== Hspa1l (Heat shock 70 kDa protein 1-like) in Mus musculus ==

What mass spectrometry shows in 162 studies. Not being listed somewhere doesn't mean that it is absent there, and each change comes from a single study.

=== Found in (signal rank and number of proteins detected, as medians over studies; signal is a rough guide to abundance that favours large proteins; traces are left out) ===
• sperm | no. 110 of 4200 (3 studies, 100 to 190)
• tear fluid | no. 73 of 1100 (1 study)
• testis | no. 210 of 4000 (8 studies, middle half 190 to 210)
• pancreatic islets | no. 390 of 8500 (2 studies, 300 to 470)
• lung adenocarcinoma cells | no. 310 of 5500 (1 study)
• quadriceps muscle | no. 310 of 3100 (1 study)
• Pfa1 embryonic fibroblasts | no. 280 of 1900 (1 study)
• RAW264.7 cells (Mus musculus with Streptococcus suis) | no. 360 of 2800 (1 study)
• cortical GFP-negative cells | no. 440 of 3900 (2 studies, 330 to 560)
• blood myeloid cells | no. 590 of 6000 (1 study)
• cone photoreceptors | no. 290 of 1100 (1 study)
• oocytes | no. 460 of 2800 (4 studies, 120 to 2100)
• colon (Mus musculus with Citrobacter rodentium) | no. 610 of 4700 (1 study)
• cecal submucosal edema | no. 410 of 2100 (1 study)
• tendon | no. 450 of 2300 (1 study)
• NIH-3T3 cells | no. 840 of 5700 (3 studies, 160 to 970)
• late 2-cell embryo | no. 820 of 5200 (2 studies, 350 to 1300)
• visceral adipose tissue | no. 920 of 6300 (2 studies, 870 to 960)
• J774A.1 cells (Mus musculus with Mycobacterium smegmatis) | no. 250 of 390 (1 study)
• rod photoreceptors | no. 420 of 1100 (1 study)
• late 1-cell embryo | no. 940 of 5200 (2 studies, 300 to 1600)
• nucleus pulposus | no. 870 of 4300 (1 study)
• cancer-associated fibroblasts | no. 1000 of 5500 (1 study)
• brain endothelial cells | no. 970 of 5200 (2 studies, 900 to 1000)
• morula | no. 990 of 4300 (2 studies, 530 to 1400)
• cytotoxic T cells | no. 1200 of 6700 (4 studies, 910 to 2700)
• MII oocytes | no. 1200 of 5200 (2 studies, 420 to 1900)
• pancreas | no. 1000 of 4000 (2 studies, 85 to 2000)
• 4-cell embryo | no. 1000 of 3600 (2 studies, 760 to 1300)
• T cells | no. 1600 of 7400 (1 study)
• colon | no. 1700 of 8200 (2 studies, 580 to 2800)
• CD8+ T cells | no. 1600 of 7100 (5 studies, 280 to 1900)
• subcutaneous adipose tissue | no. 1500 of 6200 (2 studies, 1200 to 1900)
• cerebrospinal fluid | no. 910 of 2000 (2 studies)
• induced regulatory T cells | no. 1300 of 3800 (1 study)
• round spermatids | no. 1600 of 6100 (2 studies, 490 to 2700)
• activated B cells | no. 1800 of 7800 (2 studies, 92 to 3500)
• frontal cortex | no. 1600 of 5400 (2 studies, 1000 to 2100)
• skeletal muscle | no. 1500 of 4600 (3 studies, 58 to 1700)
• gastrocnemius muscle | no. 1500 of 4700 (2 studies, 1300 to 1700)
• intestinal crypts | no. 1400 of 3800 (2 studies, 360 to 2500)
• astrocytes | no. 1900 of 6800 (2 studies, 1200 to 2600)
• full-grown oocytes | no. 1500 of 4200 (1 study)
• brain | no. 2000 of 5900 (12 studies, middle half 1100 to 3300)
• gonadal white adipocytes | no. 2300 of 7600 (1 study)
• GT1-7 cells | no. 1700 of 3700 (1 study)
• mammary xenograft tumor (Homo sapiens with Mus musculus) | no. 2500 of 8100 (1 study)
• liver | no. 2100 of 5500 (24 studies, middle half 1400 to 3000)
• MEF cells | no. 2100 of 5100 (1 study)
• cardiomyocytes | no. 2300 of 5800 (2 studies, 930 to 3600)
• MIN6 cells | no. 2700 of 8300 (1 study)
• Paneth cells (Mus musculus with Salmonella enterica) | no. 2000 of 4600 (1 study)
• mini-oocytes | no. 2400 of 6000 (1 study)
• muscle-tendon junction | no. 1800 of 3400 (1 study)
• Paneth cells | no. 2100 of 4600 (1 study)
• Th17 cells | no. 1800 of 3100 (1 study)
• RAW264.7 cells | no. 2400 of 5300 (3 studies, 1900 to 2800)
• thoracic aorta | no. 2200 of 4400 (2 studies, 290 to 4100)
• spinal cord | no. 2400 of 5300 (2 studies, 1900 to 3000)
• skin | no. 2400 of 5100 (2 studies, 140 to 4700)
• pluripotent stem cells | no. 2900 of 7000 (1 study)
• immortalized macrophages | no. 2500 of 4900 (1 study)
• C2C12 myotubes | no. 2700 of 5400 (2 studies, 590 to 4800)
• J774A.1 cells | no. 3100 of 5900 (1 study)
• spinal cord macrophages | no. 3800 of 8400 (1 study)
• kidney | no. 3400 of 6700 (5 studies, 840 to 6900)
• BV-2 cells | no. 3400 of 6100 (2 studies, 3300 to 3600)
• BMA3.1A7 cells | no. 3300 of 5500 (1 study)
• kidney glomerulus | no. 4100 of 8800 (1 study)
• lung | no. 3300 of 5200 (2 studies, 2000 to 4500)
• hepatoma cells | no. 4200 of 8600 (1 study)
• γδT17 cells | no. 3700 of 6100 (1 study)
• bone marrow inflammatory monocytes | no. 3900 of 6700 (1 study)
• IMG microglial cells | no. 4500 of 8300 (1 study)
• MutuDC cells | no. 3600 of 5200 (1 study)
• microglia | no. 3800 of 6000 (3 studies, 110 to 4000)
• hippocampal neurons | no. 4500 of 8000 (1 study)
• colon epithelial cells | no. 4200 of 6800 (1 study)
• immortalized bone marrow-derived macrophages | no. 4000 of 6300 (1 study)
• Hepa 1-6 cells | no. 4600 of 7800 (1 study)
• spleen | no. 4900 of 8100 (3 studies, 3200 to 5600)

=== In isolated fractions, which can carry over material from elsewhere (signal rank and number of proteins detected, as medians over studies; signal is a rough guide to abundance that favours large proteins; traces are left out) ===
• striatum, synaptosomes | no. 110 of 7800 (1 study)
• mesothelial cells, cytosol | no. 73 of 2600 (1 study)
• bone marrow, cytoplasm | no. 180 of 7300 (1 study)
• mesothelial cells, membranes | no. 250 of 3700 (1 study)
• bone marrow neutrophils, neutrophil extracellular traps (Mus musculus with SFTS virus) | no. 360 of 4200 (1 study)
• bone marrow, membranes | no. 600 of 8900 (1 study)
• testis, 80S ribosomes | no. 300 of 1400 (1 study)
• pancreatic cancer cells, culture medium | no. 430 of 2800 (1 study)
• brain endothelial cells, extracellular vesicles | no. 720 of 4900 (1 study)
• skeletal muscle, insoluble fraction | no. 470 of 1800 (1 study)
• gonadal white adipocytes, culture medium | no. 980 of 6900 (1 study)
• skeletal muscle, soluble fraction | no. 800 of 3100 (1 study)
• hippocampus, cytosol | no. 1400 of 7800 (1 study)
• brain and spinal cord, myelin | no. 1100 of 4400 (1 study)
• cerebral cortex, cytosol | no. 1700 of 8200 (1 study)
• hippocampus, synaptosomes | no. 2000 of 8100 (1 study)
• cerebral cortex, synaptosomes | no. 2200 of 8100 (1 study)

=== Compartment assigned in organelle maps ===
• cytoplasm | liver

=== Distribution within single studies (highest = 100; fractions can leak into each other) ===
• hippocampus 100, cerebellum 81, cerebral cortex 4
• fractions of neural stem cells: cytosol 100, whole 62, nucleus 43
• fractions of 4T1 cells: motile vesicles 100, small extracellular vesicles 89, blebbisomes 57, large extracellular vesicles 36, down to 2800 g pellet 32

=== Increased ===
• B cells purified from lymph nodes of adult C57BL/6 mice | anti-CD40 + IL-4 (40 h) vs naive | 1.5x (n=3)
• B cells purified from lymph nodes of adult C57BL/6 mice | anti-IgM (40 h) vs naive | 1.7x (n=3)
• B cells purified from lymph nodes of adult C57BL/6 mice | anti-IgM + anti-CD40 (40 h) vs naive | 2.4x (n=3)
• B cells purified from lymph nodes of adult C57BL/6 mice | anti-IgM + anti-CD40 + IL-4 (40 h) vs naive | 2.1x (n=3)
• B cells purified from lymph nodes of adult C57BL/6 mice | anti-IgM + IL-4 (40 h) vs naive | 1.7x (n=3)
• TRF2ts Trf2-/-;p53-/- mouse embryonic fibroblasts | 3 h at 37 °C (telomere uncapping) vs 32 °C, control shRNA | 1.9x (n=3)
• NP-40 soluble fraction of left ventricles of 14-17 week old mice | Rbm20 knockout vs wild type | 1.4x (n=4)
• mouse Hepa1-6 hepatoma cells | 6-AN/Cys@ZIF-8 (24 h) vs untreated | 2.8x (n=4)
• intestinal epithelial cells isolated from the colon of mice | wild-type Citrobacter rodentium infection vs uninfected | 1.5x (n=2)
• cultured primary mouse mast cells | IgE and IL-4 vs untreated | 1.8x (n=4)
• cultured primary mouse mast cells | IL-4 and IL-33 vs untreated | 2x (n=4)
• cultured primary mouse mast cells | IgE, IL-4 and IL-33 vs untreated | 1.9x (n=4)
• matrix vesicles isolated from extracellular matrix of MC3T3-E1 mouse osteoblast cultures | day 21 vs day 7 of osteogenic differentiation | 1.8x (n=3)
• mouse NIH-3T3 fibroblasts | valinomycin vs vehicle | 1.5x (n=3)
• oocytes isolated from mouse ovaries | postnatal day 5 vs day 2 | 3.2x (n=6)
• pancreas of mice | cerulein-induced acute pancreatitis vs sham | 8.2x (n=6)
• sorted male germ cells from mouse testis | round spermatids vs late diplotene spermatocytes | 12x (n=3)
• sorted male germ cells from mouse testis | zygotene vs leptotene spermatocytes | 2.2x (n=3)
• sorted male germ cells from mouse testis | early pachytene vs zygotene spermatocytes | 2.2x (n=3)
• sorted male germ cells from mouse testis | early diplotene vs late pachytene spermatocytes | 2.4x (n=3)

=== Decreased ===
• membrane fraction of bone marrow cells from INR leukemic mice co-cultured with bone marrow endothelial cells | Compound 27 Elovl1 inhibitor (7 days) vs vehicle | 3.5x (n=3)
• primary CD4+ T cells from mice transduced with an empty vector | CD3/CD28 activation for 48 h vs non-stimulated, empty vector | 1.8x (n=4)
• extracellular vesicles from J774 mouse macrophage cultures | Coxiella burnetii infection vs uninfected | 1.8x
• oocyte-like cells (mini-oocytes) induced in culture from mouse embryonic stem cells vs fully grown oocytes collected from ovaries of mice | 4F mini-oocytes (day 21) vs in vivo fully grown oocytes | 1.8x (n=3)
• naive CD4+ T cells purified from spleens of mice | 24 h activation with anti-CD3/CD28 vs resting, young mice | 1.7x (n=3)
• conditioned medium of cultured pancreatic cancer cells derived from KPCP mouse tumors | BB94 vs DMSO | 1.9x (n=3)
• testis of 11-month-old male mice | human aromatase overexpression (AROM+) vs wild type | 2.2x (n=3)
• testes of adult mice | Mov10l1 conditional knockout vs littermate control | 20x (n=5)
• testis of six-week-old male C57 mice | NHWD870 (4 mg/kg, 3 weeks) vs untreated | 1.9x (n=3)

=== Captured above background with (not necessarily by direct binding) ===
• streptavidin pull-downs of APEX2-biotinylated proteins from the striatum of adult mice with Anxa1-Cre-targeted dopamine axons | Anxa1-Cre APEX2 pull-down vs Cre-negative control, Lrrk2 G2019S vehicle | quantified only in G2019S vehicle (n=3)
• streptavidin pull-downs of APEX2-biotinylated proteins from the substantia nigra pars compacta of adult mice with Anxa1-Cre-targeted dopamine neurons | Anxa1-Cre APEX2 pull-down vs Cre-negative control, Lrrk2 G2019S vehicle | quantified only in G2019S vehicle (n=3)

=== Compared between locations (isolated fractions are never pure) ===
• extracellular vesicles from mouse 4T1 breast cancer cells | MoVes vs large EVs | 2.3x higher (n=3)
• mouse neural stem cells | nucleus vs cytosol | 2.3x lower (n=4)